**Glyceraldehyde-3-phosphate dehydrogenase (gapdh) in Xenopus laevis**

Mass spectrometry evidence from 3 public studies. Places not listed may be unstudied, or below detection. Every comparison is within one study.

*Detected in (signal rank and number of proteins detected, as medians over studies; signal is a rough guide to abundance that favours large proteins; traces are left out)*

* animal cap blastomeres: no. 6 of 740 (1 study)

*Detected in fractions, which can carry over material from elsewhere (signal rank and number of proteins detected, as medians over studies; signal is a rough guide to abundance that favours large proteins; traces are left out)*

* egg extract, sucrose gradient fraction: no. 180 of 2000 (1 study)
* egg extract, chromatin: no. 240 of 1200 (1 study)